**Ppa1 (Inorganic pyrophosphatase), Mus musculus (entries 1 to 265 of 530)**

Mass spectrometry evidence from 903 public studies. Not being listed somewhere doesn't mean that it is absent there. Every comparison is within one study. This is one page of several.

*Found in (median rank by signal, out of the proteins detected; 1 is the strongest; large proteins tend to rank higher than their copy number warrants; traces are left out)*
spermatocytes	rank 97 of 7000 (1 study)
adipose tissue	rank 140 of 6500 (1 study)
gonadal adipose tissue	rank 190 of 6400 (1 study)
distal colon	rank 190 of 6000 (1 study)
gastruloids	rank 180 of 5000 (1 study)
neocortex	rank 190 of 5100 (1 study)
subcutaneous white adipose tissue	rank 200 of 6100 (3 studies, 190 to 290)
spermatogonia	rank 200 of 5900 (2 studies, 140 to 260)
neuroblastoma tumor	rank 240 of 8200 (2 studies)
retinal progenitor cells	rank 200 of 4700 (1 study)
LM3 cells	rank 220 of 5800 (1 study)
primary hepatocytes	rank 200 of 4900 (2 studies, 180 to 220)
sublingual gland	rank 190 of 3900 (1 study)
embryo head	rank 260 of 7400 (1 study)
neural retina	rank 240 of 6200 (2 studies, 190 to 290)
E0771 cells	rank 240 of 6000 (1 study)
intestine	rank 240 of 6000 (4 studies, 150 to 430)
trachea	rank 110 of 1300 (1 study)
liver	rank 210 of 4400 (98 studies, middle half 160 to 330)
ML-1 cells	rank 270 of 7000 (1 study)
mast cells	rank 260 of 6600 (1 study)
late 2-cell embryo	rank 240 of 5200 (2 studies, 220 to 260)
lymph node T cells	rank 280 of 7000 (1 study)
rod photoreceptors	rank 110 of 1100 (1 study)
colon epithelial cells	rank 240 of 4700 (5 studies, 170 to 690)
Paneth cells (Mus musculus with Salmonella enterica)	rank 230 of 4600 (1 study)
spinal cord neural stem cells	rank 260 of 5400 (1 study)
small cell lung cancer cells	rank 270 of 5700 (1 study)
colonic mucus	rank 140 of 1500 (1 study)
intestinal organoids	rank 240 of 4600 (3 studies, 240 to 600)
Paneth cells	rank 250 of 4600 (1 study)
MII oocytes	rank 270 of 5200 (3 studies, 210 to 370)
pluripotent stem cells	rank 310 of 7000 (1 study)
brown adipose tissue	rank 230 of 3800 (12 studies, middle half 220 to 270)
KPK cells	rank 230 of 3700 (1 study)
activated splenocytes	rank 270 of 5000 (1 study)
CLU177 cells	rank 240 of 4100 (1 study)
embryonic cerebral cortex	rank 300 of 6200 (2 studies, 260 to 340)
spleen T cells	rank 220 of 3300 (1 study)
small intestine	rank 270 of 5200 (3 studies, 130 to 310)
MPC3 cells	rank 190 of 2500 (1 study)
somites	rank 340 of 7500 (1 study)
cone photoreceptors	rank 130 of 1100 (1 study)
head	rank 300 of 5800 (1 study)
subcutaneous adipose tissue	rank 310 of 6200 (2 studies, 200 to 420)
epididymal white adipose tissue	rank 270 of 4800 (5 studies, 160 to 350)
visceral adipose tissue	rank 320 of 6300 (2 studies, 220 to 420)
late 1-cell embryo	rank 290 of 5200 (2 studies, 240 to 340)
cecum	rank 260 of 4200 (1 study)
activated T cells	rank 190 of 2300 (1 study)
retina	rank 220 of 3000 (16 studies, middle half 170 to 380)
jejunum	rank 270 of 4500 (4 studies, 110 to 560)
pancreatic cancer cells	rank 340 of 7100 (1 study)
embryo	rank 300 of 5400 (2 studies, 220 to 370)
lens	rank 230 of 3100 (2 studies, 200 to 270)
NCU10K cells	rank 250 of 3600 (1 study)
anterior presomitic mesoderm	rank 370 of 7500 (1 study)
T cells	rank 310 of 5100 (4 studies, 230 to 600)
large intestine	rank 370 of 7300 (1 study)
iKras PDAC cells	rank 320 of 5100 (1 study)
colon	rank 260 of 3300 (12 studies, middle half 190 to 310)
thymus	rank 400 of 7800 (3 studies, 370 to 500)
brainstem	rank 320 of 5000 (2 studies, 220 to 420)
pericytes	rank 330 of 5000 (1 study)
prefrontal cortex	rank 350 of 5600 (4 studies, 280 to 900)
round spermatids	rank 370 of 6100 (2 studies, 320 to 420)
cytotoxic T cells	rank 380 of 6600 (5 studies, 360 to 420)
embryonic stem cells	rank 330 of 4900 (26 studies, middle half 200 to 420)
Ba/F3 cells	rank 340 of 4900 (3 studies, 310 to 380)
lung fibroblasts	rank 410 of 7100 (1 study)
pancreatic epithelial cells	rank 360 of 5400 (1 study)
NIH-3T3 cells	rank 320 of 4100 (10 studies, middle half 190 to 570)
pancreatic beta cells	rank 260 of 2700 (2 studies, 200 to 320)
posterior presomitic mesoderm	rank 430 of 7400 (1 study)
Hepa 1-6 cells	rank 400 of 6100 (2 studies, 380 to 410)
CD8+ T cells	rank 410 of 6500 (15 studies, middle half 280 to 710)
B16-F10 cells	rank 440 of 7400 (1 study)
blood progenitor cells	rank 460 of 8300 (1 study)
hepatocytes	rank 320 of 3900 (5 studies, 110 to 1100)
preCFU-E bone marrow progenitors	rank 350 of 4400 (1 study)
Pfa1 cells	rank 330 of 4100 (1 study)
cancer-associated fibroblasts	rank 390 of 5500 (1 study)
spinal cord stem cell cultures	rank 370 of 4900 (1 study)
embryonic fibroblasts	rank 380 of 4800 (26 studies, middle half 320 to 610)
skin fibroblasts	rank 400 of 5400 (1 study)
cortical neurons	rank 380 of 4900 (9 studies, middle half 300 to 550)
CD4+ T cells	rank 430 of 6100 (9 studies, middle half 370 to 580)
natural killer cells	rank 380 of 4600 (2 studies, 290 to 470)
germinal vesicle oocytes	rank 350 of 3800 (2 studies, 260 to 430)
activated B cells	rank 510 of 7800 (2 studies, 450 to 570)
preMegE bone marrow progenitors	rank 370 of 4200 (1 study)
proximal colon	rank 450 of 5900 (1 study)
corpus callosum	rank 410 of 5100 (2 studies, 300 to 530)
pancreatic cancer organoids	rank 420 of 5100 (1 study)
AML12 cells	rank 370 of 4100 (3 studies, 340 to 420)
mammary tumor cells	rank 310 of 2800 (2 studies, 150 to 470)
C2C12 cells	rank 460 of 6100 (2 studies, 270 to 660)
inhibitory forebrain neurons	rank 360 of 3800 (1 study)
testis	rank 450 of 5500 (8 studies, middle half 320 to 620)
C2C12 myoblasts	rank 250 of 1700 (1 study)
midbrain	rank 430 of 5100 (1 study)
LLC cells	rank 450 of 5500 (1 study)
T-cell blasts	rank 400 of 4100 (1 study)
MEF cells	rank 440 of 5100 (1 study)
ovary	rank 510 of 6900 (2 studies, 380 to 640)
cardiac endothelial cells	rank 290 of 2100 (1 study)
pancreatic islets	rank 460 of 5500 (7 studies, 210 to 710)
hepatoma cells	rank 590 of 8600 (1 study)
mIMCD-3 cells	rank 450 of 5100 (2 studies, 360 to 540)
ventral tegmental area	rank 360 of 3200 (1 study)
BV-2 cells	rank 490 of 6000 (5 studies, 310 to 730)
colon epithelium (Mus musculus with Citrobacter rodentium)	rank 510 of 6300 (1 study)
Neuro-2a cells	rank 460 of 5200 (4 studies, 210 to 530)
hematopoietic stem cells	rank 250 of 1500 (3 studies, 180 to 640)
renal proximal tubule cells	rank 290 of 2000 (1 study)
peripheral nerve	rank 350 of 2900 (1 study)
diaphragm	rank 510 of 6100 (1 study)
pancreas	rank 460 of 4800 (4 studies, 330 to 510)
Renca cells	rank 200 of 920 (1 study)
prostate	rank 370 of 3100 (2 studies, 360 to 380)
paw skin	rank 560 of 6900 (2 studies, 490 to 620)
gonadal white adipose tissue	rank 220 of 1000 (1 study)
neural progenitor cells	rank 330 of 2400 (3 studies, 240 to 430)
8-cell embryo	rank 300 of 1900 (4 studies, 200 to 390)
oocytes and preimplantation embryos	rank 350 of 2600 (1 study)
LSK hematopoietic stem and progenitor cells	rank 270 of 1500 (1 study)
RAW264.7 cells (Mus musculus with Streptococcus suis)	rank 370 of 2800 (1 study)
B16 cells	rank 520 of 5600 (1 study)
Hoxb8 progenitor cells	rank 480 of 4800 (1 study)
intestinal epithelial cells	rank 600 of 7300 (1 study)
bEnd.3 cells	rank 510 of 5300 (2 studies, 410 to 610)
2-cell embryo	rank 300 of 1800 (2 studies, 220 to 390)
colon enterocytes	rank 280 of 1500 (1 study)
muscle satellite cells	rank 370 of 2700 (1 study)
morula	rank 360 of 2400 (4 studies, 230 to 530)
seminal vesicle	rank 170 of 560 (1 study)
small intestine epithelium	rank 470 of 4200 (2 studies, 450 to 500)
primary neurons	rank 520 of 5000 (2 studies, 380 to 660)
4-cell embryo	rank 300 of 1700 (4 studies, 200 to 410)
MutuDC cells	rank 590 of 6400 (1 study)
olfactory bulb	rank 450 of 3600 (3 studies, 110 to 950)
synovial fluid	rank 330 of 2000 (1 study)
rectus femoris muscle	rank 390 of 2700 (1 study)
brain	rank 500 of 4400 (45 studies, middle half 420 to 640)
lung adenocarcinoma cells	rank 570 of 5500 (1 study)
sciatic nerve	rank 570 of 5500 (6 studies, 450 to 820)
BMA3.1A7 cells	rank 570 of 5500 (1 study)
tear fluid	rank 280 of 1300 (2 studies, 160 to 400)
1-cell embryo	rank 350 of 2000 (2 studies, 270 to 420)
forebrain	rank 530 of 4700 (2 studies, 380 to 690)
lens fiber cells	rank 380 of 2300 (1 study)
cardiac outflow tract	rank 620 of 6200 (1 study)
stomach	rank 690 of 7700 (3 studies, 460 to 990)
liver sinusoidal endothelial cells	rank 640 of 6500 (1 study)
Th17 cells	rank 540 of 4600 (2 studies, 280 to 790)
mixed forebrain culture	rank 460 of 3300 (1 study)
submandibular gland	rank 500 of 3900 (1 study)
calvarial osteoblasts	rank 560 of 4800 (1 study)
splenic CD4+ T cells	rank 330 of 1700 (1 study)
immortalized macrophages	rank 570 of 4900 (1 study)
cortico-hippocampal neurons	rank 500 of 3800 (1 study)
cortex	rank 480 of 3400 (4 studies, 370 to 610)
cortical cultures (Mus musculus with Human alphaherpesvirus 1)	rank 530 of 4100 (1 study)
extensor digitorum longus muscle	rank 480 of 3400 (2 studies, 350 to 610)
colon absorptive progenitor cells	rank 340 of 1600 (1 study)
CGR8 cells	rank 650 of 6000 (1 study)
forebrain excitatory neurons	rank 570 of 4700 (1 study)
pre-B cells	rank 460 of 3000 (2 studies, 440 to 490)
gonadal white adipocytes	rank 750 of 7600 (1 study)
muscle-tendon junction	rank 500 of 3400 (1 study)
cortical neurons (Mus musculus with West Nile virus)	rank 600 of 4800 (1 study)
blastocyst	rank 560 of 4200 (5 studies, 180 to 750)
cerebellum	rank 520 of 3600 (11 studies, middle half 420 to 710)
fibroblasts	rank 690 of 6400 (2 studies, 560 to 820)
forepaw	rank 510 of 3500 (1 study)
lung tumor	rank 620 of 5000 (2 studies, 540 to 690)
hippocampus	rank 560 of 4100 (48 studies, middle half 450 to 690)
granulosa cells	rank 500 of 3200 (1 study)
spleen	rank 690 of 6100 (13 studies, middle half 620 to 960)
muscle	rank 520 of 3500 (2 studies, 480 to 570)
dentate gyrus granule cell layer	rank 550 of 3700 (1 study)
cornea	rank 280 of 1000 (2 studies, 260 to 310)
hippocampal slice culture	rank 380 of 1800 (1 study)
spinal cord	rank 520 of 3300 (6 studies, 430 to 1200)
striatum	rank 620 of 4700 (11 studies, middle half 460 to 720)
CT26 cells	rank 420 of 2100 (1 study)
cortical cultures	rank 470 of 2700 (2 studies, 380 to 570)
colon crypt stem cells	rank 370 of 1600 (1 study)
cortical thymic epithelial cells	rank 500 of 2900 (1 study)
NSC-34 cells	rank 730 of 6300 (1 study)
hypothalamus	rank 580 of 3900 (9 studies, middle half 470 to 710)
γδT17 cells	rank 720 of 6100 (1 study)
primary myoblasts	rank 660 of 5000 (2 studies, 340 to 980)
cornea (Mus musculus with Homo sapiens)	rank 270 of 830 (1 study)
C2C12 myotubes	rank 570 of 3700 (4 studies, 470 to 1500)
hippocampal neurons	rank 810 of 7300 (2 studies, 370 to 1200)
ileum	rank 380 of 1600 (3 studies, 320 to 530)
hippocampal CA pyramidal cell layer	rank 580 of 3800 (1 study)
thalamus	rank 690 of 5200 (2 studies, 600 to 770)
IMG microglial cells	rank 850 of 7700 (2 studies, 730 to 970)
soleus muscle	rank 570 of 3500 (8 studies, middle half 440 to 710)
hematopoietic progenitor cells	rank 790 of 6600 (1 study)
Hoxb8-derived macrophages	rank 700 of 5100 (2 studies, 690 to 710)
fetal liver HSPCs	rank 600 of 3800 (1 study)
GT1-7 cells	rank 600 of 3700 (1 study)
left ventricle	rank 670 of 4700 (6 studies, 340 to 820)
cerebral cortex	rank 660 of 4400 (16 studies, middle half 470 to 810)
flexor digitorum brevis muscle	rank 400 of 1700 (1 study)
saliva	rank 520 of 2700 (1 study)
bone marrow pro/pre-B cells	rank 640 of 4200 (1 study)
oocytes	rank 460 of 2000 (9 studies, middle half 390 to 600)
reprogrammed hepatocytes	rank 640 of 3800 (1 study)
frontal cortex	rank 690 of 4200 (3 studies, 490 to 940)
AML cells	rank 790 of 5600 (1 study)
cultured microglia	rank 890 of 7000 (1 study)
intestinal juice	rank 200 of 360 (1 study)
tenocytes	rank 850 of 6200 (1 study)
right ventricle	rank 740 of 4800 (4 studies, 500 to 1200)
RAW264.7 cells	rank 670 of 3800 (6 studies, 440 to 770)
skeletal muscle	rank 620 of 3200 (15 studies, middle half 440 to 720)
J774A.1 cells	rank 850 of 5900 (1 study)
cortical astrocytes	rank 690 of 3900 (2 studies, 210 to 1200)
marginal zone B cells	rank 780 of 4900 (1 study)
neural stem cells	rank 670 of 3600 (4 studies, 260 to 850)
splenic marginal zone B cells	rank 790 of 4900 (1 study)
forearm bone	rank 900 of 6400 (1 study)
metaphase II oocytes	rank 460 of 1600 (1 study)
gastrocnemius muscle	rank 590 of 2700 (7 studies, 390 to 880)
MH22a cells	rank 900 of 6300 (1 study)
intestinal dendritic cells	rank 270 of 580 (1 study)
spleen B cells	rank 880 of 5900 (2 studies, 750 to 1000)
nucleus accumbens	rank 470 of 1700 (4 studies, 390 to 720)
naive CD8+ T cells	rank 790 of 4700 (2 studies, 600 to 970)
lung tumor-derived cells	rank 490 of 1800 (1 study)
MIN6 cells	rank 870 of 5600 (2 studies, 600 to 1100)
colon (Mus musculus with Citrobacter rodentium)	rank 800 of 4700 (1 study)
immortalized bone marrow-derived macrophages	rank 770 of 4400 (5 studies, 470 to 920)
leukemia stem cells	rank 900 of 6100 (2 studies, 590 to 1200)
B cells	rank 910 of 6000 (3 studies, 640 to 1300)
intestinal crypts	rank 720 of 3800 (2 studies, 180 to 1300)
motor cortex	rank 540 of 2100 (1 study)
dorsal root ganglion	rank 1000 of 7900 (3 studies, 660 to 1400)
ileum (Mus musculus with Schistosoma mansoni)	rank 390 of 1100 (1 study)
kidney	rank 850 of 5100 (27 studies, middle half 650 to 1200)
urine	rank 530 of 2000 (1 study)
back skin	rank 720 of 3600 (1 study)
cortical projection neurons	rank 460 of 1400 (1 study)
osteoclasts	rank 720 of 3400 (1 study)
peritoneal exudate cells	rank 850 of 4700 (1 study)
Hoxb8-FL cells	rank 630 of 2600 (1 study)
tail tendon	rank 610 of 2300 (1 study)
pelvis	rank 1000 of 6100 (1 study)
heart left ventricle	rank 690 of 2900 (7 studies, 340 to 2700)
heart infarct border zone	rank 700 of 2900 (1 study)
KP-1 cells	rank 780 of 3600 (1 study)
muscle stem cells	rank 990 of 5900 (2 studies, 600 to 1400)
femur	rank 790 of 3700 (2 studies, 660 to 930)
colon secretory progenitor cells	rank 440 of 1100 (1 study)
astrocytes	rank 1100 of 6800 (2 studies, 710 to 1400)
N9 microglia	rank 1100 of 6300 (1 study)
heart	rank 780 of 3400 (35 studies, middle half 610 to 880)
bone marrow inflammatory monocytes	rank 1100 of 6700 (1 study)
medial prefrontal cortex	rank 660 of 2400 (1 study)
left atrium	rank 980 of 5300 (2 studies, 690 to 1300)
reticulocytes	rank 600 of 2000 (1 study)